== SGK2 (Serine/threonine-protein kinase Sgk2), Homo sapiens [Q9HBY8] ==

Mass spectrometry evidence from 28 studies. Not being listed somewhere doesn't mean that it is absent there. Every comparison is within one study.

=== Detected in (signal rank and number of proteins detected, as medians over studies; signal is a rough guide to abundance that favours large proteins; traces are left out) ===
intestinal organoid monolayers (Homo sapiens with microbial community) [#2200 of 6300 (1 study)]
LS1034 cells [#3100 of 7900 (1 study)]
intestinal epithelial cell monolayers [#2800 of 5500 (1 study)]
mammary xenograft tumor (Homo sapiens with Mus musculus) [#3500 of 8100 (1 study)]
HCCLM3 cells [#3400 of 5800 (1 study)]
colon organoids [#3900 of 7400 (1 study)]
GP2d cells [#3800 of 6200 (1 study)]
patient-derived tumoroids [#4000 of 6600 (1 study)]
HT-29 cells [#4900 of 9400 (2 studies, 4000 to 5800)]
liver [#4400 of 7000 (3 studies, 3900 to 5300)]
A549 cells (Homo sapiens with Influenza A virus) [#4900 of 8800 (2 studies, 3700 to 6200)]
A549 cells [#4800 of 8000 (3 studies, 1700 to 5900)]
white matter [#4400 of 6900 (1 study)]
jejunal mucosa [#4500 of 6400 (1 study)]
A-498 cells [#4900 of 7400 (1 study)]
Calu-3 cells (Homo sapiens with Severe acute respiratory syndrome coronavirus 2) [#4900 of 7400 (1 study)]
HepG2 cells [#5700 of 8200 (1 study)]

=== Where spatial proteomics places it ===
cytosol [NCI-H727 cells]

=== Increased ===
differentiated epithelial cells of human colon organoids grown in vitro vs stem cells of human colon organoids grown in vitro; differentiated cells vs stem cells: 1.7x (n=3)
in vitro differentiated human SGBS adipocytes; rosiglitazone vs DMSO (4 days): 3.4x (n=4)
in vitro differentiated human SGBS adipocytes; 10 µM TBBPS vs DMSO (4 days): 2.5x (n=4)
in vitro differentiated human SGBS adipocytes; 10 µM TCBPS vs DMSO (4 days): 2.3x (n=4)
in vitro differentiated human SGBS adipocytes; rosiglitazone vs DMSO (8 days): 3x (n=3); this study has 2 more such comparisons
human SW1222 colorectal cancer cells; acidic pH 6.4 vs pH 7.4, both in hypoxia: 2x (n=3)

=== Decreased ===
human Calu-3 lung adenocarcinoma cells; alpha variant SARS-CoV-2 (3 days) vs not infected: 1.3x (n=3)
human Calu-3 lung adenocarcinoma cells; ancestral SARS-CoV-2 (7 days) vs UV-inactivated ancestral virus: 1.5x (n=3)
human Calu-3 lung adenocarcinoma cells; ancestral SARS-CoV-2 (7 days) vs not infected: 1.5x (n=3)
human Calu-3 lung adenocarcinoma cells; alpha variant SARS-CoV-2 (7 days) vs not infected: 1.9x (n=3)
human NCI-H1944 lung adenocarcinoma cells; IFN-γ (24 h) vs no IFN-γ, both with negative control siRNA: 1.5x (n=3)
human NCI-H1944 lung adenocarcinoma cells; IFN-γ (48 h) vs no IFN-γ, both with negative control siRNA: 1.8x (n=3)
human NCI-H1944 lung adenocarcinoma cells; IFN-γ (24 h) vs no IFN-γ, both with PTP4A1 siRNA: 1.3x (n=3)
human NCI-H1944 lung adenocarcinoma cells; IFN-γ (48 h) vs no IFN-γ, both with PTP4A1 siRNA: 2.1x (n=3)
primary human hepatocytes in culture; diclofenac (6 h) vs untreated: 4.9x (n=3)
in vitro differentiated human SGBS adipocytes; 10 µM TBBPA vs DMSO (8 days): 4.1x (n=4)
in vitro differentiated human SGBS adipocytes; 10 µM TCBPA vs DMSO (8 days): 3.2x (n=4)
human SKOV3-IP1 ovarian cancer cells; 500 nM decitabine vs untreated: quantified only in control (n=3)